Mllt1 (Btk-PH-domain binding protein), Mus musculus

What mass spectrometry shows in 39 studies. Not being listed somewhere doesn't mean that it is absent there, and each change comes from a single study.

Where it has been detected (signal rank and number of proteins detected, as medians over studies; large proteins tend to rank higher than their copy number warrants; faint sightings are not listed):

• hepatoma cells — rank 1800 of 8600 (1 study)
• microglia — rank 3200 of 6700 (2 studies, 3100 to 3400)
• KP-1 cells — rank 2500 of 3600 (1 study)
• MIN6 cells — rank 4000 of 8300 (1 study)
• spinal cord stem cell cultures — rank 4000 of 7700 (1 study)
• Th17 cells — rank 3600 of 6000 (1 study)
• mast cells — rank 4000 of 6600 (1 study)
• lung — rank 4900 of 9700 (1 study)
• thoracic aorta — rank 4500 of 7900 (1 study)
• C2C12 cells — rank 4300 of 7200 (1 study)
• Ba/F3 cells — rank 3900 of 5700 (1 study)
• somites — rank 4600 of 7800 (1 study)
• NIH-3T3 cells — rank 4300 of 6800 (1 study)
• B cells — rank 4100 of 6000 (1 study)
• splenic red pulp macrophages — rank 4200 of 6400 (1 study)
• hematopoietic progenitor cells — rank 4300 of 6600 (1 study)
• thymus — rank 4800 of 8000 (1 study)
• CD8+ T cells — rank 4500 of 6900 (4 studies, 3100 to 4800)
• pluripotent stem cells — rank 4500 of 7000 (1 study)
• neural progenitor cells — rank 4400 of 6300 (1 study)
• Th2 cells — rank 4700 of 7200 (1 study)
• embryonic fibroblasts — rank 4900 of 7900 (2 studies, 4700 to 5100)
• IMG microglial cells — rank 4900 of 7700 (2 studies, 4200 to 5600)
• pancreatic cancer cells — rank 4700 of 7100 (1 study)
• CD4+ T cells — rank 4800 of 7400 (3 studies, 4000 to 5200)
• anterior presomitic mesoderm — rank 5100 of 7800 (1 study)
• blood progenitor cells — rank 5300 of 8300 (1 study)
• posterior presomitic mesoderm — rank 5200 of 7800 (1 study)
• liver — rank 6700 of 11000 (1 study)
• kidney — rank 7000 of 11000 (1 study)
• brain — rank 7300 of 11000 (1 study)

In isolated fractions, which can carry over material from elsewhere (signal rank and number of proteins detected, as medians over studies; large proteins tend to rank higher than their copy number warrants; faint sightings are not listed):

• embryonic stem cells, chromatin — rank 1400 of 5400 (2 studies, 500 to 2200)
• C2C12 cells, nucleus — rank 1500 of 5800 (1 study)

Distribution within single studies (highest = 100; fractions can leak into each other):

• microglia 100, BV-2 cells 8

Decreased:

• Ybx1 shRNA knockdown vs non-targeting shRNA — mouse Ba/F3 pro-B cells expressing JAK2 V617F — 1.6× (n=4)
• Slc33a1 knockout with empty vector vs Slc33a1 cDNA add-back — Slc33a1 knockout KPK mouse lung cancer cells — 1.4× (n=3)

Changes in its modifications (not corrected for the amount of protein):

• S261 phosphorylation (Q9ERL0): insulin stimulation vs no insulin, both untreated — 3T3-L1 adipocytes differentiated in culture from fibroblasts — 1.7× higher (n=4)
• S284 phosphorylation (Q9ERL0): JAK2 V617F vs wild-type JAK2, both untreated — mouse Ba/F3 pro-B cells expressing JAK2 — quantified only in V617F untreated (n=4)
• S284 phosphorylation (Q9ERL0): EPO vs untreated, wild-type JAK2 — mouse Ba/F3 pro-B cells expressing JAK2 — quantified only in WT EPO (n=4)
• S347 and/or S349 phosphorylation (Q9ERL0): 72 h of epiblast-like cell induction vs untreated — mouse embryonic stem cells (E14TG2a) differentiated towards epiblast-like cells — 2.1× lower (n=4)
• S463 phosphorylation (Q9ERL0): JAK2 V617F vs wild-type JAK2, both untreated — mouse Ba/F3 pro-B cells expressing JAK2 — 1.7× lower (n=4)
• S463 phosphorylation (Q9ERL0): EPO vs untreated, wild-type JAK2 — mouse Ba/F3 pro-B cells expressing JAK2 — 2.8× lower (n=4)
• S463 phosphorylation (Q9ERL0): ruxolitinib and EPO vs EPO alone, wild-type JAK2 — mouse Ba/F3 pro-B cells expressing JAK2 — 2× higher (n=4)
• S463 phosphorylation (Q9ERL0): Ybx1 shRNA knockdown vs non-targeting shRNA — mouse Ba/F3 pro-B cells expressing JAK2 V617F — 2× lower (n=4)